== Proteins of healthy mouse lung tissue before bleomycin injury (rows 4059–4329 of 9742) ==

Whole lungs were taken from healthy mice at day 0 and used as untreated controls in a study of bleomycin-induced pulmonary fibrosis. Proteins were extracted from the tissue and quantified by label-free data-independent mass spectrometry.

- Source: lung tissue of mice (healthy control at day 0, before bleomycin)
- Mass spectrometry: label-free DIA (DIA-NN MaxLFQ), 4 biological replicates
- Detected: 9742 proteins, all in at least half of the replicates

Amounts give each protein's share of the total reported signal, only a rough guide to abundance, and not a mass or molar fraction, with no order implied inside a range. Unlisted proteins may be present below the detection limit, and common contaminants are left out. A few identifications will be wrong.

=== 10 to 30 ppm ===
- Abca9, ATP-binding cassette sub-family A member 9
- Abcc1, Multidrug resistance-associated protein 1
- Abcf3, ATP-binding cassette sub-family F member 3
- Abcg2, Broad substrate specificity ATP-binding cassette transporter ABCG2
- Abhd17a, Alpha/beta hydrolase domain-containing protein 17A
- Abhd4, (Lyso)-N-acylphosphatidylethanolamine lipase
- Acsf3, Malonate--CoA ligase ACSF3, mitochondrial
- Acsm1, Acyl-coenzyme A synthetase ACSM1, mitochondrial
- Ada, Adenosine deaminase
- Adam15, Disintegrin and metalloproteinase domain-containing protein 15
- Adcy4, Adenylate cyclase type 4
- Afap1, Actin filament-associated protein 1
- AI182371, Expressed sequence AI182371
- Aldh18a1, Delta-1-pyrroline-5-carboxylate synthase
- Ankle2, Ankyrin repeat and LEM domain-containing protein 2
- Ankmy2, Ankyrin repeat and MYND domain-containing protein 2
- Ap1s1, AP-1 complex subunit sigma-1A
- Arxes1/Arxes2, Adipocyte-related X-chromosome expressed sequence 1
- Atad1, Outer mitochondrial transmembrane helix translocase
- Atp5mc2, ATP synthase F(0) complex subunit C2, mitochondrial
- Babam1, BRISC and BRCA1-A complex member 1
- Bag2, BAG family molecular chaperone regulator 2
- Bag5, BAG family molecular chaperone regulator 5
- Bak1, Bcl-2 homologous antagonist/killer
- Bcar1, Breast cancer anti-estrogen resistance protein 1
- Bod1l, Biorientation of chromosomes in cell division protein 1-like 1
- Borcs6, BLOC-1-related complex subunit 6
- C4bpa, C4b-binding protein
- Camk1, Calcium/calmodulin-dependent protein kinase type 1
- Card19, Caspase recruitment domain-containing protein 19
- Casz1, Zinc finger protein castor homolog 1
- Cbfb, Core-binding factor subunit beta
- Cc2d1a, Coiled-coil and C2 domain-containing protein 1A
- Cd1d1/Cd1d2, Antigen-presenting glycoprotein CD1d1
- Cfap36, Cilia- and flagella-associated protein 36
- Cfdp1, Craniofacial development protein 1
- Chp1, Calcineurin B homologous protein 1
- Clic6, Chloride intracellular channel protein 6
- Clptm1l, Lipid scramblase CLPTM1L
- Col5a3, Collagen type V alpha 3 chain
- Cpsf1, Cleavage and polyadenylation specificity factor subunit 1
- Csnk1d, Casein kinase I isoform delta
- Cstdc4, Cystatin domain containing 4
- Cstf1, Cleavage stimulation factor subunit 1
- Cstf2t, Cleavage stimulation factor subunit 2 tau variant
- Ctnna2, Catenin alpha-2
- Ctso, Cathepsin O
- Cybc1, Cytochrome b-245 chaperone 1
- Cyp27a1, Sterol 26-hydroxylase, mitochondrial
- Daglb, Diacylglycerol lipase-beta
- Dap, Death-associated protein 1
- Dapk1, Death-associated protein kinase 1
- Ddx18, ATP-dependent RNA helicase DDX18
- Ddx47, Probable ATP-dependent RNA helicase DDX47
- Ddx50, ATP-dependent RNA helicase DDX50
- Decr2, Peroxisomal 2,4-dienoyl-CoA reductase [(3E)-enoyl-CoA-producing]
- Dgkh, Diacylglycerol kinase eta
- Dhodh, Dihydroorotate dehydrogenase (quinone), mitochondrial
- Dhx38, RNA helicase
- Dip2c, Dip2c protein
- Dmap1, DNA methyltransferase 1-associated protein 1
- Dnajb2, DnaJ homolog subfamily B member 2
- Dnajc2, DnaJ homolog subfamily C member 2
- Dnajc24, DnaJ homolog subfamily C member 24
- Dok1, Docking protein 1
- Dpagt1, UDP-N-acetylglucosamine--dolichyl-phosphate N-acetylglucosaminephosphotransferase
- Eed, Polycomb protein EED
- Egln1, Egl nine homolog 1
- Eif2b2, Translation initiation factor eIF2B subunit beta
- Elac2, Zinc phosphodiesterase ELAC protein 2
- Elmo3, Engulfment and cell motility protein 3
- Engase, Cytosolic endo-beta-N-acetylglucosaminidase
- Epb41l4b, Band 4.1-like protein 4B
- Erlin1, Erlin-1
- Exoc3l4, Exocyst complex component 3-like protein 4
- F5, Coagulation factor V
- Fam221a, Protein FAM221A
- Fas, Tumor necrosis factor receptor superfamily member 6
- Fbxo4, F-box only protein 4
- Fbxo7, F-box only protein 7
- Fhl3, Four and a half LIM domains protein 3
- Fig4, Polyphosphoinositide phosphatase
- Fndc3b, Fibronectin type III domain-containing protein 3B
- Foxk2, Forkhead box protein K2
- Fsip2, Fibrous sheath-interacting protein 2
- Gab2, GRB2-associated-binding protein 2
- Galnt1, Polypeptide N-acetylgalactosaminyltransferase 1
- Gapdhs, Glyceraldehyde-3-phosphate dehydrogenase, testis-specific
- Gemin5, Gem-associated protein 5
- Gfer, FAD-linked sulfhydryl oxidase ALR
- Ghitm, Growth hormone-inducible transmembrane protein
- Gigyf2, GRB10-interacting GYF protein 2
- Golga4, Golgin subfamily A member 4
- Gosr1, Golgi SNAP receptor complex member 1
- Gpx8, Probable glutathione peroxidase 8
- Grn, Progranulin
- Gtf3c1, General transcription factor 3C polypeptide 1
- Hbq1b, Globin family profile domain-containing protein
- Hikeshi, Protein Hikeshi
- Hmgn3, High mobility group nucleosome-binding domain-containing protein 3
- Hoxa5, Homeobox protein Hox-A5
- Hscb, Iron-sulfur cluster co-chaperone protein HscB
- Ift88, Intraflagellar transport protein 88 homolog
- Igf1r, Insulin-like growth factor 1 receptor
- Igf2bp2, Insulin-like growth factor 2 mRNA-binding protein 2
- Ints8, Integrator complex subunit 8
- Irak4, Interleukin-1 receptor-associated kinase 4
- Irgq, Immunity-related GTPase family Q protein
- Isca1, Iron-sulfur cluster assembly 1 homolog, mitochondrial
- Itgb4, Integrin beta-4
- Kdm5a, Lysine-specific demethylase 5A
- Kif15, Kinesin-like protein KIF15
- Kif1c, Kinesin-like protein KIF1C
- Kif3b, Kinesin-like protein KIF3B
- Kifbp, KIF-binding protein
- Klc3, Kinesin light chain 3
- Kpna6, Importin subunit alpha-7
- Lemd2, LEM domain-containing protein 2
- Leo1, RNA polymerase-associated protein LEO1
- Llgl1, Lethal(2) giant larvae protein homolog 1
- Lpgat1, Acyl-CoA:lysophosphatidylglycerol acyltransferase 1
- Lrat, Lecithin retinol acyltransferase
- Lrch3, DISP complex protein LRCH3
- Lss, Lanosterol synthase
- Mad2l1, Mitotic spindle assembly checkpoint protein MAD2A
- Map1a, Microtubule-associated protein 1A
- Map1b, Microtubule-associated protein 1B
- Map3k5, Mitogen-activated protein kinase kinase kinase 5
- Marcksl1, MARCKS-related protein
- Mbp, Myelin basic protein
- Med4, Mediator of RNA polymerase II transcription subunit 4
- Mill2, MHC class I-like protein MILL2
- Mios, GATOR2 complex protein MIOS
- Mocs3, Adenylyltransferase and sulfurtransferase MOCS3
- Mpdu1, Mannose-P-dolichol utilization defect 1 protein
- Mrpl22, Large ribosomal subunit protein uL22m
- Mrps22, Small ribosomal subunit protein mS22
- Msh2, DNA mismatch repair protein Msh2
- Msl3, MSL complex subunit 3
- Msln, Mesothelin
- Msrb2, Methionine-R-sulfoxide reductase B2, mitochondrial
- Mtfr1l, Mitochondrial fission regulator 1-like
- Mtmr1, Phosphatidylinositol-3-phosphate phosphatase MTMR1
- Mtmr10, Myotubularin-related protein 10
- Mtmr6, Phosphatidylinositol-3,5-bisphosphate 3-phosphatase MTMR6
- Myom3, Myomesin-3
- Naa50, N-alpha-acetyltransferase 50
- Nadk, NAD kinase
- Nav1, Neuron navigator 1
- Ncf4, Neutrophil cytosol factor 4
- Ndnf, Protein NDNF
- Ndst1, Bifunctional heparan sulfate N-deacetylase/N-sulfotransferase 1
- Nf1, Neurofibromin
- Nkiras2, NF-kappa-B inhibitor-interacting Ras-like protein 2
- Nme7, Nucleoside diphosphate kinase homolog 7
- Nos3, Nitric oxide synthase 3
- Npl, N-acetylneuraminate lyase
- Npr1, Atrial natriuretic peptide receptor 1
- Nr2f6, Nuclear receptor subfamily 2 group F member 6
- Nudt16, U8 snoRNA-decapping enzyme
- Nup107, Nuclear pore complex protein Nup107
- Nup58, Nucleoporin p58/p45
- Orm1, Alpha-1-acid glycoprotein 1
- Os9, Protein OS-9
- Osbpl2, Oxysterol-binding protein-related protein 2
- Osbpl3, Oxysterol-binding protein-related protein 3
- Ovca2, Esterase OVCA2
- Pacs2, Phosphofurin acidic cluster sorting protein 2
- Padi4, Protein-arginine deiminase type-4
- Papln, Papilin
- Pard3b, Partitioning defective 3 homolog B
- Parp10, Protein mono-ADP-ribosyltransferase PARP10
- Pbrm1, Protein polybromo-1
- Pecr, Peroxisomal trans-2-enoyl-CoA reductase
- Pex3, Peroxisomal biogenesis factor 3
- Phip, PH-interacting protein
- Pitpnc1, Cytoplasmic phosphatidylinositol transfer protein 1
- Pitpnm1, Membrane-associated phosphatidylinositol transfer protein 1
- Plekha7, Pleckstrin homology domain-containing family A member 7
- Pmvk, Phosphomevalonate kinase
- Poc5, Centrosomal protein POC5
- Podn, Podocan
- Polr1c, DNA-directed RNA polymerases I and III subunit RPAC1
- Ppp2r1b, Serine/threonine-protein phosphatase 2A 65 kDa regulatory subunit A beta isoform
- Ppp2r2d, Serine/threonine-protein phosphatase 2A 55 kDa regulatory subunit B delta isoform
- Ppp4r3a, Serine/threonine-protein phosphatase 4 regulatory subunit 3A
- Prickle2, Prickle-like protein 2
- Pros1, Vitamin K-dependent protein S
- Ptpmt1, Phosphatidylglycerophosphatase and protein-tyrosine phosphatase 1
- Ptrh2, Peptidyl-tRNA hydrolase 2, mitochondrial
- Pus10, tRNA pseudouridine synthase Pus10
- Rab9a, Ras-related protein Rab-9A
- Rabl3, Rab-like protein 3
- Ralgapa1, Ral GTPase-activating protein subunit alpha-1
- Rars2, Probable arginine--tRNA ligase, mitochondrial
- Rasal3, RAS protein activator like-3
- Recql, ATP-dependent DNA helicase Q1
- Reep3, Receptor expression-enhancing protein 3
- Riox2, Ribosomal oxygenase 2
- Rmdn1, Regulator of microtubule dynamics protein 1
- Rnf123, E3 ubiquitin-protein ligase RNF123
- Rnf126, E3 ubiquitin-protein ligase RNF126
- Rnf181, E3 ubiquitin-protein ligase RNF181
- Rptor, Regulatory-associated protein of mTOR
- Rrm2b, Ribonucleoside-diphosphate reductase subunit M2 B
- Rufy3, Protein RUFY3
- Safb2, Scaffold attachment factor B2
- Samd9l, Sterile alpha motif domain-containing protein 9-like
- Sash1, SAM and SH3 domain-containing protein 1
- Sdc1, Syndecan-1
- Selenot, Thioredoxin reductase-like selenoprotein T
- Sema7a, Semaphorin-7A
- Senp3, Sentrin-specific protease 3
- Setd1b, Histone-lysine N-methyltransferase SETD1B
- Sh3bp1, SH3 domain-binding protein 1
- Sh3pxd2b, SH3 and PX domain-containing protein 2B
- Slc25a25, Mitochondrial adenyl nucleotide antiporter SLC25A25
- Slc25a51, Mitochondrial nicotinamide adenine dinucleotide transporter SLC25A51
- Slc2a3, Solute carrier family 2, facilitated glucose transporter member 3
- Slc30a1, Proton-coupled zinc antiporter SLC30A1
- Slit3, Slit homolog 3 protein
- Snrpg, Small nuclear ribonucleoprotein G
- Spin1, Spindlin-1
- Spint2, Kunitz-type protease inhibitor 2
- Spryd4, SPRY domain-containing protein 4
- Srxn1, Sulfiredoxin-1
- Stat6, Signal transducer and transcription activator 6
- Stbd1, Starch-binding domain-containing protein 1
- Steap4, Metalloreductase STEAP4
- Sytl4, Synaptotagmin-like protein 4
- Tacstd2, Tumor-associated calcium signal transducer 2
- Taf5, Transcription initiation factor TFIID subunit 5
- Tanc1, Protein TANC1
- Tars3, Threonine--tRNA ligase 2, cytoplasmic
- Tatdn1, Deoxyribonuclease TATDN1
- Thoc6, THO complex subunit 6 homolog
- Tmem11, Transmembrane protein 11, mitochondrial
- Tmem63a, Mechanosensitive cation channel TMEM63A
- Toe1, Target of EGR1 protein 1
- Tomm40l, Mitochondrial import receptor subunit TOM40B
- Tomm6, Mitochondrial import receptor subunit TOM6 homolog
- Trappc5, Trafficking protein particle complex subunit 5
- Trim12c, Tripartite motif-containing 12C
- Trim14, Tripartite motif-containing protein 14
- Trmt112, Multifunctional methyltransferase subunit TRM112-like protein
- Trrap, Transformation/transcription domain-associated protein
- Tspan14, Tetraspanin-14
- Ttc39b, Tetratricopeptide repeat protein 39B
- Tusc3, Dolichyl-diphosphooligosaccharide--protein glycosyltransferase subunit TUSC3
- Tyk2, Non-receptor tyrosine-protein kinase TYK2
- Ube4b, Ubiquitin conjugation factor E4 B
- Ubqln4, Ubiquilin-4
- Ubxn2b, UBX domain-containing protein 2B
- Ufsp2, Ufm1-specific protease 2
- Use1, Vesicle transport protein USE1
- Vasn, Vasorin
- Vav3, Guanine nucleotide exchange factor VAV3
- Vegfa, Vascular endothelial growth factor A, long form
- Vkorc1l1, Vitamin K epoxide reductase complex subunit 1-like protein 1
- Wapl, Wings apart-like protein homolog
- Wdr26, WD repeat-containing protein 26
- Wdr45b, WD repeat domain phosphoinositide-interacting protein 3
- Wipf3, WAS/WASL-interacting protein family member 3
- Wwp1, NEDD4-like E3 ubiquitin-protein ligase WWP1
- Xpot, Exportin-T
- Xrn1, 5'-3' exoribonuclease 1
- Yipf3, Protein YIPF3
- Ythdc1, YTH domain-containing protein 1
- Yy1, Transcriptional repressor protein YY1
- Znf148, Zinc finger protein 148
- Zzef1, Zinc finger ZZ-type and EF-hand domain-containing protein 1